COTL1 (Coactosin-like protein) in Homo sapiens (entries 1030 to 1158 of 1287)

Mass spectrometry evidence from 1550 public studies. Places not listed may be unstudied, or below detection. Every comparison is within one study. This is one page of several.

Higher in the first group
- chromatin fraction of human BLaER1 cells; 24 h after induction vs uninduced, both DMSO vehicle: 5.9× (n=3)
- blood plasma fractions of elderly patients after depletion of abundant proteins; activated platelet-rich plasma vs platelet-poor plasma: 20× (n=32)
- high-abundance-protein-depleted serum from adult humans; COVID-19 patients vs healthy controls: 1.3× (n=7)
- brain tissue from human donors; c9+FTLD-TDP vs healthy control: 1.6× (n=10)
- human Calu-3 cells; SARS-CoV-2 infection (24 h) vs mock: 2.6× (n=3)
- engineered cardiac microtissues from human embryonic stem cell-derived cardiomyocytes and fibroblasts; hESC-macrophage engraftment vs no macrophages, day 3: 1.6× (n=7)
- engineered cardiac microtissues from human embryonic stem cell-derived cardiomyocytes and fibroblasts; hESC-macrophage engraftment vs no macrophages, day 14: 3× (n=9)
- chronically stimulated human primary CD8+ T cells expanded in culture; TWS119 (7 µmol/L) vs DMSO: 1.6× (n=3)
- human cerebral organoids derived from stem cells; day 25 vs day 0 of differentiation: 1.5× (n=4)
- human cerebral organoids derived from stem cells; day 43 vs day 0 of differentiation: 1.9× (n=4)
- human cerebral organoids derived from stem cells; day 70 vs day 0 of differentiation: 2.1× (n=4)
- human cerebral organoids derived from stem cells; day 120 vs day 0 of differentiation: 1.8× (n=4)
- cerebrospinal fluid from human patients; subarachnoid hemorrhage vs control: 1.3× (n=4)
- colon mucosa from surgical resections of humans; inflamed Crohn's disease vs non-IBD control: 1.5× (n=8)
- 10-week cortical organoids differentiated from human induced pluripotent stem cells vs human induced pluripotent stem cells (UCLiOO017-A-1 line); cortical organoids (IDMA medium) vs undifferentiated iPSCs: 3.6× (n=3)
- cultured human cells (FamC set); Torin vs DMSO: 1.3× (n=4)
- secreted proteins in serum-free culture supernatant of primary human dermal fibroblasts; P2 + P5 peptides vs untreated: quantified only in P2+P5 peptides (n=3)
- embryoid bodies differentiated from human H9 embryonic stem cells vs human H9 embryonic stem cells; embryoid body differentiation vs undifferentiated stem cells: 1.8× (n=3)
- normal human epidermal keratinocytes cultured from neonatal foreskin; Q-VD-OPh vs DMSO vehicle: 1.7× (n=3)
- pan-cytokeratin-positive keratinocytes laser-microdissected from FFPE skin biopsies of people; toxic epidermal necrolysis vs healthy skin: 2.2× (n=5)
- esophageal biopsies from people; active eosinophilic esophagitis vs controls without active disease: 2.9× (n=15)
- esophageal biopsies from humans; Barrett's esophagus vs normal esophagus: 5.5× (n=5)
- human EW-1 Ewing sarcoma cells with doxycycline-inducible EWSR1-FLI1 shRNA; doxycycline-induced EWSR1-FLI1 knockdown vs untreated: 2.1× (n=3)
- human EW-22 Ewing sarcoma cells with doxycycline-inducible EWSR1-FLI1 shRNA; doxycycline-induced EWSR1-FLI1 knockdown vs untreated: 2.1× (n=3)
- frontal cortex tissue homogenates from human donors; cerebral amyloid angiopathy vs non-demented controls (Braak 0-3): 1.6× (n=5)
- patient-derived GNS166 glioma stem cells cultured as adherent neural stem cell cultures; 5 µM FRB44 vs untreated: 1.8× (n=4)
- patient-derived GNS166 glioma stem cells cultured as adherent neural stem cell cultures; 5 µM FRB56 vs untreated: 1.8× (n=4)
- human HCC827 lung adenocarcinoma cells; gefitinib-resistant HCC827/GR vs parental HCC827: 1.8× (n=3)
- human HCT116 colorectal cancer cells; miR-497-5p mimic vs negative control mimic: 1.6× (n=3)
- human HCT-116 colon cancer cells; CB093 (24 h) vs DMSO: 1.9× (n=4)
- human HEK293 wild-type cells; hypoxia (1% O2, 1 week) vs normoxia (21% O2): 1.7× (n=3)
- human HEK293T cells; NDUFB10 knockout vs wild type: 1.6× (n=3)
- human HEK293T cells; MG132 vs DMSO in cysteine-free medium: 1.7× (n=4)
- human HEK293T cells; MLN4924 vs DMSO in cysteine-free medium: 1.5× (n=4)
- human Hep3B hepatoma cells with endogenous PNPLA3 (HiBiT-tagged); PNPLA3-I148M vs wild-type PNPLA3: 1.6× (n=8)
- human Hep3B hepatoma cells with endogenous PNPLA3 (HiBiT-tagged); PNPLA3-I148M vs wild-type PNPLA3, both treated with oleic acid for 16 h: 1.9× (n=8)
- hepatic progenitor cells (day 9 of differentiation) derived from human embryonic stem cells; HNF4A SUMO consensus motif mutant (K365R, D367A) vs wild type, at day 9: 1.7× (n=4)
- human HG-3 chronic lymphocytic leukaemia cells, fludarabine-resistance model 3 (doubling exposure); fludarabine-resistant vs sensitive cells, both with DMSO: 1.5× (n=4)
- human HL-60 cells; ATRA (10 µM, 72 h) vs no ATRA, wild type: 1.9× (n=2)
- human HL-60 clone 15 cells; sodium butyrate (0.5 mM, 5 days) vs undifferentiated: 1.7× (n=4)
- human HL-60 clone 15 cells; sodium butyrate plus IL-5 (5 days) vs undifferentiated: 1.6× (n=4)
- human HT-1080 cells; PSTK knockout vs wild type: 1.5× (n=5)
- human HT-1080 cells; PSTK knockout vs wild type, both treated with BSO: 1.6× (n=5)
- human HT29 colorectal cancer cells; PHD2 and GSTP1 double knockout vs control: 1.7× (n=3)
- proliferative early-passage human IMR90 lung fibroblasts; Inflachromene (5 days) vs untreated: 2× (n=3)
- induced hepatocytes differentiated from human iPSCs in culture vs human induced pluripotent stem cells; induced hepatocytes vs iPSCs, both control: 2.7× (n=5)
- human hiPSC-derived Ngn2-induced neurons vs human hiPSCs; Ngn2-induced neurons (18 days) vs hiPSCs: 3.3× (n=2)
- human iPSC-derived NGN2-induced glutamatergic neurons; differentiation time point 10 vs time point 1: 3.5× (n=2)
- H9 human embryonic stem cells differentiating into induced neurons by NGN2 induction; day 4 vs day 0 of neuronal differentiation: 2× (n=2)
- H9 human embryonic stem cells differentiating into induced neurons by NGN2 induction; day 6 vs day 0 of neuronal differentiation: 3.4× (n=2)
- H9 human embryonic stem cells differentiating into induced neurons by NGN2 induction; day 8 vs day 0 of neuronal differentiation: 4.6× (n=2)
- H9 human embryonic stem cells differentiating into induced neurons by NGN2 induction; day 10 vs day 0 of neuronal differentiation: 5.2× (n=2)
- H9 human embryonic stem cells differentiating into induced neurons by NGN2 induction; day 12 vs day 0 of neuronal differentiation: 6.6× (n=2)
- human iPSC-derived NGN2-induced glial-free excitatory neurons (igNeurons) differentiated from iPSCs; 9 days of differentiation vs undifferentiated iPSCs: 7.4× (n=3)
- human iPSC-derived NGN2-induced glial-free excitatory neurons (igNeurons) differentiated from iPSCs; day 40 neurons vs undifferentiated iPSCs: 4.8× (n=3)
- human iPSC-derived cells carrying doxycycline-inducible NGN2, cultured feeder-free; day 7 of neuronal induction vs undifferentiated iPSCs: 3× (n=3)
- human iPSC-derived cells carrying doxycycline-inducible NGN2, cultured feeder-free; day 14 of neuronal induction vs undifferentiated iPSCs: 2.8× (n=3)
- infrarenal abdominal aorta tissue from human adults; aneurysm tissue without thrombus vs control aorta: 3.4× (n=5)
- laser-microdissected inner epidermis (excluding stratum corneum) of human skin biopsies; lesional vs non-lesional skin of psoriasis patients: 1.9× (n=8)
- laser-microdissected inner epidermis (excluding stratum corneum) of human skin biopsies; lesional psoriasis skin vs healthy control skin: 1.7× (n=8)
- human iPSC-derived endothelial cells vs human induced pluripotent stem cells; iPSC-derived endothelial cells (day 21) vs undifferentiated iPSCs: 4.9× (n=3)
- human induced pluripotent stem cells differentiated into keratinocytes in culture; day 17 of differentiation vs day 0: 2.2× (n=5)
- human KOLF2.1J iPSCs differentiated into neurons in culture; day 7 of neuronal differentiation vs undifferentiated iPSCs: 2.1× (n=5)
- human KOLF2.1J iPSCs differentiated into neurons in culture; day 10 of neuronal differentiation vs undifferentiated iPSCs: 6.3× (n=5)
- human KOLF2.1J iPSCs differentiated into neurons in culture; day 14 of neuronal differentiation vs undifferentiated iPSCs: 6× (n=5)
- human KOLF2.1J iPSCs differentiated into neurons in culture; day 21 of neuronal differentiation vs undifferentiated iPSCs: 5.3× (n=5)
- human KOLF2.1J iPSCs differentiated into neurons in culture; day 28 of neuronal differentiation vs undifferentiated iPSCs: 3.1× (n=5)
- human NGN3-inducible iPSC-derived neurons (NGN3m line) differentiated in culture; day 5 vs day 0 of doxycycline-induced NGN3 differentiation: 2.6× (n=3)
- human NGN3-inducible iPSC-derived neurons (NGN3m line) differentiated in culture; day 5 vs day 3 of doxycycline-induced NGN3 differentiation: 2.1× (n=3)
- human K029A melanoma cells; chronic BRAF-inhibitor resistant vs parental, both DMSO-treated: 2.4× (n=3)
- lysosomes isolated by Lyso-IP from human K562 CRISPRi cells (total lysosomal extract); MYLIP knockdown vs non-targeting control: 1.4× (n=3)
- formalin-fixed paraffin-embedded liver tissue from patients with hepatocellular carcinoma; lymphocyte-rich hepatocellular carcinoma vs adjacent normal tissue: 3× (n=13)
- RIPA-soluble protein fraction of human liver tissue; severe alcohol-related hepatitis vs healthy liver: 2.4× (n=11)
- liver tissue of adults; autoimmune hepatitis vs metabolic dysfunction-associated steatotic liver disease: 1.6× (n=15)
- human LNCaP cells grown in charcoal-stripped serum medium; 10 nM R1881 vs ethanol vehicle: 1.7× (n=3)
- early-stage non-small cell lung cancer tumours; large cell neuroendocrine carcinoma vs adenocarcinoma: 1.4× (n=10)
- human MDA-MB-231 breast cancer cells; palbociclib (7 days) vs DMSO, in serum-containing medium: 1.5× (n=2)
- human MDA-MB-231 breast cancer cells; palbociclib (7 days) vs DMSO, serum-free medium for the last 24 h: 1.6× (n=3)
- serum-free culture medium of human MDA-MB-231 breast cancer cells; palbociclib (7 days) vs DMSO: 1.7× (n=3)
- human MHH-ES-1 Ewing sarcoma cells with doxycycline-inducible EWSR1-FLI1 shRNA; doxycycline-induced EWSR1-FLI1 knockdown vs untreated: 3.5× (n=3)
- human iPSC-derived patterned motor neurons; differentiation time point 10 vs time point 1: 2.2× (n=2)
- neural progenitor cells differentiated from human induced pluripotent stem cells vs human induced pluripotent stem cells; neural progenitor cells vs pluripotent stem cells: 18× (n=6)
- 3D neural stem cell spheroids derived from human SBAD2 iPSCs by neural induction vs human SBAD2 induced pluripotent stem cells; day 21 neural stem cells vs day 0 iPSCs: 2.4× (n=5)
- human OCI-Ly18 diffuse large B cell lymphoma cells; EZH2 inhibitor vs DMSO: 3.6× (n=4)
- human OCI-Ly18 diffuse large B cell lymphoma cells; DOT1L inhibitor plus EZH2 inhibitor vs DMSO: 3.7× (n=4)
- formalin-fixed paraffin-embedded pancreas tissue from people; pancreatic ductal adenocarcinoma vs normal: 4.1× (n=9)
- human PC3 prostate cancer cells vs human RWPE-1 benign prostate epithelial cells; PC3 prostate cancer cells vs benign RWPE-1 cells, both in MEM: 1.8× (n=3)
- human RD-ES Ewing sarcoma cells with doxycycline-inducible EWSR1-FLI1 shRNA; doxycycline-induced EWSR1-FLI1 knockdown vs untreated: 2.2× (n=3)
- human induced pluripotent stem cell-derived retinal pigment epithelium monolayers; 48 h after enzymatic dissociation vs undissociated monolayer: 1.6× (n=3)
- human RH-1 Ewing sarcoma cells with doxycycline-inducible EWSR1-FLI1 shRNA; doxycycline-induced EWSR1-FLI1 knockdown vs untreated: 1.6× (n=3)
- in vitro differentiated human SGBS adipocytes; 10 µM TBBPA vs DMSO (8 days): 1.9× (n=4)
- human SH-SY5Y neuroblastoma cells; FT671 vs DMSO, undifferentiated: 1.6× (n=3)
- human SH-SY5Y neuroblastoma cells; differentiation for 10 days vs undifferentiated, wild type: 3.7× (n=3)
- human SK-ES-1 Ewing sarcoma cells with doxycycline-inducible EWSR1-FLI1 shRNA; doxycycline-induced EWSR1-FLI1 knockdown vs untreated: 1.8× (n=3)
- full-thickness skin biopsies from leg wounds of healthy older adults; 2 days after wounding vs 1 day after wounding: 1.7× (n=14)
- full-thickness skin biopsies from leg wounds of healthy older adults; 7 days after wounding vs 1 day after wounding: 1.8× (n=14)
- sputum of adults and adolescents; primary ciliary dyskinesia vs cystic fibrosis before therapy: 1.9× (n=29)
- human pluripotent stem cells differentiating into cerebral organoids; 4 days vs 0 min of differentiation: 1.8× (n=4)
- human pluripotent stem cells differentiating into cerebral organoids; 8 days vs 0 min of differentiation: 3.1× (n=4)
- human SUM159 breast cancer cells; MZ1-resistant vs parental: 1.7× (n=4)
- intact dorsal forebrain-enriched telencephalic organoids grown from human H9 embryonic stem cells; day 90 vs day 60: 1.5× (n=3)
- laser-microdissected grey matter of temporal cortex from human post-mortem brain; semantic dementia vs non-demented controls: 1.8× (n=22)
- post-mortem middle temporal lobe grey matter from human donors; early-onset Alzheimer's disease vs age-matched cognitively unimpaired younger controls: 1.8× (n=11)
- chromatin fraction of human U2OS cells; H2O2 (20 min) vs untreated: quantified only in H2O2 20 min (n=4)
- human U-2 OS osteosarcoma cells; IFN-γ (24 h) vs untreated control at 24 h: 3.1× (n=3)
- urine of adult people; CKD stage 5 vs healthy controls: 4.8× (n=6)
- urine of adult people; CKD stage 5 vs CKD stage 1: 5.3× (n=9)
- urine of people in living kidney transplantation; recipients 4 weeks after transplantation vs donors before transplantation: 6× (n=23)
- urine of people in living kidney transplantation; recipients 1 year after transplantation vs donors before transplantation: 9× (n=4)
- uterine fibroid tissue from women undergoing surgery vs uterine myometrium tissue from women undergoing surgery for uterine fibroids; fibroid vs myometrium: 1.3× (n=39)
- tissue-engineered human veins; reconditioning with whole blood vs decellularized: 2.4× (n=15)
- laser-microdissected formalin-fixed post-mortem human brain tissue; MS chronic inactive lesion vs control white matter: 2.4× (n=3)
- laser-microdissected formalin-fixed post-mortem human brain tissue; MS chronic inactive lesion vs MS periplaque white matter: 3× (n=3)

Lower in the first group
- human 22Rv1 prostate cancer cells vs human RWPE-1 benign prostate epithelial cells; 22Rv1 prostate cancer cells vs benign RWPE-1 cells, both in MEM: 10× (n=3)
- human A549 lung carcinoma cells (lysate); actinomycin D + nutlin-3a vs untreated: 2.2× (n=3)
- conditioned serum-free medium of human adipose-derived mesenchymal stem cells; electrical stimulation vs unstimulated: 1.8× (n=3)
- adrenal gland tissue from children; adrenocortical tumour vs normal adrenal tissue: 1.6× (n=32)
- extracellular vesicles isolated from human amniotic fluid; term vs second trimester gestation: 7.5× (n=6)
- primary B cells isolated from human peripheral blood and cultured; EBV infection (2 days) vs uninfected: 1.8× (n=3)
- primary B cells isolated from human peripheral blood and cultured; EBV infection (4 days) vs uninfected: 2.2× (n=3)
- primary B cells isolated from human peripheral blood and cultured; EBV infection (7 days) vs uninfected: 2.3× (n=3)
- primary B cells isolated from human peripheral blood and cultured; EBV infection (14 days) vs uninfected: 2.3× (n=3)
- primary B cells isolated from human peripheral blood and cultured; EBV infection (28 days) vs uninfected: 3× (n=3)
- human C3A hepatocellular carcinoma cells; 3D culture vs 2D culture: 1.5× (n=3)
- primary chronic lymphocytic leukemia B cells from peripheral blood of patients, cultured ex vivo; 96 h after BCR stimulation vs before stimulation: 1.6× (n=6)
- primary human coronary artery endothelial cells cultured for 7 days; 1% O2 vs 20% O2 for 7 days: 1.5× (n=5)
- cortical neurons differentiated from human induced pluripotent stem cells vs neural progenitor cells differentiated from human induced pluripotent stem cells; neurons vs neural progenitor cells: 4.2× (n=6)
- cultured human cells; STM METTL3 inhibitor vs DMSO: 1.3× (n=4)
- human neocortex-derived neuroepithelial stem cell cultures; 30 days of differentiation vs undifferentiated stem cells: 2.6× (n=3)